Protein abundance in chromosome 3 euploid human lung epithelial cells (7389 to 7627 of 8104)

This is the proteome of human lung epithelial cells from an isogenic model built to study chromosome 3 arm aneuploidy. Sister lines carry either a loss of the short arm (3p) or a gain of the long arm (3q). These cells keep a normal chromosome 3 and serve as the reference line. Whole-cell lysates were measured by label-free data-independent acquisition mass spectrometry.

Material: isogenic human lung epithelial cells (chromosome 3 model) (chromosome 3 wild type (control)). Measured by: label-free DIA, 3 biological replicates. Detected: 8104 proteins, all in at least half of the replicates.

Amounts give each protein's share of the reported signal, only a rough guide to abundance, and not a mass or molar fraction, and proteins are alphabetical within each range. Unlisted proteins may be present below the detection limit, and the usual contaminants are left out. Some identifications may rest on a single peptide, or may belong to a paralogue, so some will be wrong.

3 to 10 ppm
symbol	description
ABLIM3	Actin-binding LIM protein 3
ASB7	Ankyrin repeat and SOCS box protein 7
BICDL2	BICD family-like cargo adapter 2
C3orf33	Protein C3orf33
CABIN1	Calcineurin-binding protein cabin-1
CDC25B	M-phase inducer phosphatase 2
DENND4A	C-myc promoter-binding protein
DNAJC6	Auxilin
MED26	Mediator of RNA polymerase II transcription subunit 26
NUDT6	Nucleoside diphosphate-linked moiety X motif 6
OBSL1	Obscurin-like protein 1
POLR3GL	DNA-directed RNA polymerase III subunit RPC7-like
RC3H2	Roquin-2
RELL1	RELT-like protein 1
TESK2	Dual specificity testis-specific protein kinase 2
TMCC1	Transmembrane and coiled-coil domains protein 1
YAE1	Protein YAE1 homolog
ZNF562	Zinc finger protein 562

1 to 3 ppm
gene_name	name
ABCA12	Glucosylceramide transporter ABCA12
ABCC10	ATP-binding cassette sub-family C member 10
ADGRE5	Adhesion G protein-coupled receptor E5
AKAP11	A-kinase anchor protein 11
ALDH1L1	Cytosolic 10-formyltetrahydrofolate dehydrogenase
ANKIB1	Ankyrin repeat and IBR domain-containing protein 1
ANKRD2	Ankyrin repeat domain-containing protein 2
ANKRD44	Serine/threonine-protein phosphatase 6 regulatory ankyrin repeat subunit B
APEX2	DNA-(apurinic or apyrimidinic site) endonuclease 2
ARAP2	Arf-GAP with Rho-GAP domain, ANK repeat and PH domain-containing protein 2
ARHGAP23	Rho GTPase-activating protein 23
ARHGEF40	Rho guanine nucleotide exchange factor 40
ARMC5	Armadillo repeat-containing protein 5
ARMC9	LisH domain-containing protein ARMC9
ASTE1	Single-strand DNA endonuclease ASTE1
ATF4	Cyclic AMP-dependent transcription factor ATF-4
ATF6	Cyclic AMP-dependent transcription factor ATF-6 alpha
ATG4A	Cysteine protease ATG4A
B3GALNT2	UDP-GalNAc:beta-1,3-N-acetylgalactosaminyltransferase 2
B3GALT6	Beta-1,3-galactosyltransferase 6
BCL2L11	Bcl-2-like protein 11
BICRA	BRD4-interacting chromatin-remodeling complex-associated protein
BNIP3L	BCL2/adenovirus E1B 19 kDa protein-interacting protein 3-like
CBFA2T2	Protein CBFA2T2
CCDC88C	Protein Daple
CCHCR1	Coiled-coil alpha-helical rod protein 1
CDC42EP3	Cdc42 effector protein 3
CEBPA	CCAAT/enhancer-binding protein alpha
CENPI	Centromere protein I
CENPP	Centromere protein P
CENPU	Centromere protein U
CEP44	Centrosomal protein of 44 kDa
CHPF2	Chondroitin sulfate glucuronyltransferase
CINP	Cyclin-dependent kinase 2-interacting protein
CPM	Carboxypeptidase M
CSNK1G1	Casein kinase I isoform gamma-1
DDHD1	Phospholipase DDHD1
DDIT3	DNA damage-inducible transcript 3 protein
DEF8	Differentially expressed in FDCP 8 homolog
DENND1A	DENN domain-containing protein 1A
DLG3	Disks large homolog 3
DNAJB14	DnaJ homolog subfamily B member 14
DTL	Denticleless protein homolog
DYNC2I1	Cytoplasmic dynein 2 intermediate chain 1
E2F1	Transcription factor E2F1
E2F3	Transcription factor E2F3
E2F6	Transcription factor E2F6
EDARADD	Ectodysplasin-A receptor-associated adapter protein
EML1	Echinoderm microtubule-associated protein-like 1
ENG	Endoglin
ENOX2	Ecto-NOX disulfide-thiol exchanger 2
EPB41L4B	Band 4.1-like protein 4B
ERICH5	Glutamate-rich protein 5
EXTL3	Exostosin-like 3
FAAP100	Fanconi anemia core complex-associated protein 100
FAHD2B	Oxaloacetate tautomerase FAHD2B, mitochondrial
FAM161A	Protein FAM161A
FAM234B	Protein FAM234B
FBXO46	F-box only protein 46
FBXO9	F-box only protein 9
FEZ2	Fasciculation and elongation protein zeta-2
FHIP2B	FHF complex subunit HOOK-interacting protein 2B
FLRT3	Leucine-rich repeat transmembrane protein FLRT3
FLVCR2	Choline/ethanolamine transporter FLVCR2
FOXP4	Forkhead box protein P4
GBA2	Non-lysosomal glucosylceramidase
GEN1	Flap endonuclease GEN homolog 1
GLS2	Glutaminase liver isoform, mitochondrial
GRHL1	Grainyhead-like protein 1 homolog
GSTM4	Glutathione S-transferase Mu 4
HES1	Transcription factor HES-1
HPS1	BLOC-3 complex member HPS1
IFFO2	Intermediate filament family orphan 2
IFNGR1	Interferon gamma receptor 1
IRF5	Interferon regulatory factor 5
ITPRIPL2	Inositol 1,4,5-trisphosphate receptor-interacting protein-like 2
IVNS1ABP	Influenza virus NS1A-binding protein
JMJD1C	Probable JmjC domain-containing histone demethylation protein 2C
JPH1	Junctophilin-1
KBTBD4	Kelch repeat and BTB domain-containing protein 4
KCTD18	BTB/POZ domain-containing protein KCTD18
KLHDC2	Kelch domain-containing protein 2
KLHL36	Kelch-like protein 36
L3HYPDH	Trans-3-hydroxy-L-proline dehydratase
LCP1	Plastin-2
LIMCH1	LIM and calponin homology domains-containing protein 1
LPAR2	Lysophosphatidic acid receptor 2
LYPD3	Ly6/PLAUR domain-containing protein 3
MAN2B2	Epididymis-specific alpha-mannosidase
MANBA	Beta-mannosidase
MANEA	Glycoprotein endo-alpha-1,2-mannosidase
MAP1A	Microtubule-associated protein 1A
MAP2K5	Dual specificity mitogen-activated protein kinase kinase 5
MAPK7	Mitogen-activated protein kinase 7
MBIP	MAP3K12-binding inhibitory protein 1
MFSD11	UNC93-like protein MFSD11
MFSD14A	Hippocampus abundant transcript 1 protein
MFSD3	Major facilitator superfamily domain-containing protein 3
MGARP	Protein MGARP
MIB2	E3 ubiquitin-protein ligase MIB2
MLLT10	Protein AF-10
MLX	Max-like protein X
MPDZ	Multiple PDZ domain protein
MTERF1	Transcription termination factor 1, mitochondrial
MTG2	Mitochondrial ribosome-associated GTPase 2
MTRF1	Peptide chain release factor 1, mitochondrial
MTUS1	Microtubule-associated tumor suppressor 1
NCOA2	Nuclear receptor coactivator 2
NECTIN4	Nectin-4
NIPAL3	NIPA-like protein 3
NLRP1	NACHT, LRR and PYD domains-containing protein 1
NPRL2	GATOR1 complex protein NPRL2
NPY2R	Neuropeptide Y receptor type 2
NR2C1	Nuclear receptor subfamily 2 group C member 1
OBI1	ORC ubiquitin ligase 1
ODF2	Outer dense fiber protein 2
P3H4	Endoplasmic reticulum protein SC65
PAAT	ATPase PAAT
PABIR2	PABIR family member 2
PACS2	Phosphofurin acidic cluster sorting protein 2
PCGF2	Polycomb group RING finger protein 2
PCGF5	Polycomb group RING finger protein 5
PCNX3	Pecanex-like protein 3
PERP	p53 apoptosis effector related to PMP-22
PEX7	Peroxisomal targeting signal 2 receptor
PGAP4	GPI-N-acetylgalactosamine transferase PGAP4
PGAP6	Post-GPI attachment to proteins factor 6
PHF20	PHD finger protein 20
PICK1	PRKCA-binding protein
PIP5K1C	Phosphatidylinositol 4-phosphate 5-kinase type-1 gamma
PLCH2	1-phosphatidylinositol 4,5-bisphosphate phosphodiesterase eta-2
PLEKHA3	Pleckstrin homology domain-containing family A member 3
POC1A	POC1 centriolar protein homolog A
POLK	DNA polymerase kappa
PPRC1	Peroxisome proliferator-activated receptor gamma coactivator-related protein 1
PRMT9	Protein arginine N-methyltransferase 9
PRR5L	Proline-rich protein 5-like
PTPN18	Tyrosine-protein phosphatase non-receptor type 18
PUS3	tRNA pseudouridine(38/39) synthase
R3HDM2	R3H domain-containing protein 2
RASSF8	Ras association domain-containing protein 8
RBM48	RNA-binding protein 48
RCHY1	RING finger and CHY zinc finger domain-containing protein 1
RFXAP	Regulatory factor X-associated protein
RGS20	Regulator of G-protein signaling 20
RHBDF1	Inactive rhomboid protein 1
RHOBTB3	Rho-related BTB domain-containing protein 3
RILP	Rab-interacting lysosomal protein
RNF146	E3 ubiquitin-protein ligase RNF146
ROBO1	Roundabout homolog 1
S100A4	Protein S100-A4
SCD5	Stearoyl-CoA desaturase 5
SDHAF4	Succinate dehydrogenase assembly factor 4, mitochondrial
SERAC1	Protein SERAC1
SETMAR	Histone-lysine N-methyltransferase SETMAR
SH2D5	SH2 domain-containing protein 5
SH3BP5L	SH3 domain-binding protein 5-like
SH3D19	SH3 domain-containing protein 19
SHROOM1	Protein Shroom1
SHROOM3	Protein Shroom3
SIX1	Homeobox protein SIX1
SLC35B3	Adenosine 3'-phospho 5'-phosphosulfate transporter 2
SMAD3	Mothers against decapentaplegic homolog 3
SMIM7	Small integral membrane protein 7
SNAP47	Synaptosomal-associated protein 47
SOS2	Son of sevenless homolog 2
STAMBPL1	AMSH-like protease
STK17B	Serine/threonine-protein kinase 17B
SUV39H1	Histone-lysine N-methyltransferase SUV39H1
TBC1D12	TBC1 domain family member 12
TBC1D20	TBC1 domain family member 20
TCF12	Transcription factor 12
TCF7L2	Transcription factor 7-like 2
TEAD4	Transcriptional enhancer factor TEF-3
TGFA	Protransforming growth factor alpha
TLN2	Talin-2
TM2D2	TM2 domain-containing protein 2
TMEM208	Transmembrane protein 208
TMEM39A	Transmembrane protein 39A
TMEM59	Transmembrane protein 59
TMEM69	Transmembrane protein 69
TNK2	Activated CDC42 kinase 1
TP53INP2	Tumor protein p53-inducible nuclear protein 2
TRAF3IP1	TRAF3-interacting protein 1
TRAPPC14	Trafficking protein particle complex subunit 14
TRERF1	Transcriptional-regulating factor 1
TRIM65	E3 ubiquitin-protein ligase TRIM65
TRMT2B	tRNA (uracil-5-)-methyltransferase homolog B
TRPS1	Zinc finger transcription factor Trps1
TSNARE1	t-SNARE domain-containing protein 1
TTC7B	Tetratricopeptide repeat protein 7B
TYK2	Non-receptor tyrosine-protein kinase TYK2
TYMP	Thymidine phosphorylase
UNC13B	Protein unc-13 homolog B
UNC13D	Protein unc-13 homolog D
UPF3A	Regulator of nonsense transcripts 3A
UPK3BL1	Uroplakin-3b-like protein 1
UPRT	Uracil phosphoribosyltransferase homolog
USP30	Ubiquitin carboxyl-terminal hydrolase 30
USP42	Ubiquitin carboxyl-terminal hydrolase 42
UXS1	UDP-glucuronic acid decarboxylase 1
VAMP4	Vesicle-associated membrane protein 4
VILL	Villin-like protein
VPS13B	Intermembrane lipid transfer protein VPS13B
WDR62	WD repeat-containing protein 62
XDH	Xanthine dehydrogenase/oxidase
ZBED3	Zinc finger BED domain-containing protein 3
ZBTB1	Zinc finger and BTB domain-containing protein 1
ZBTB9	Zinc finger and BTB domain-containing protein 9
ZDHHC17	Palmitoyltransferase ZDHHC17
ZFP62	Zinc finger protein 62 homolog
ZNF146	Zinc finger protein OZF
ZNF292	Zinc finger protein 292
ZNF410	Zinc finger protein 410
ZNF460	Zinc finger protein 460
ZNF584	Zinc finger protein 584
ZNF618	Zinc finger protein 618
ZNF639	Zinc finger protein 639
ZNF791	Zinc finger protein 791
ZNF90	Zinc finger protein 90
ZZZ3	ZZ-type zinc finger-containing protein 3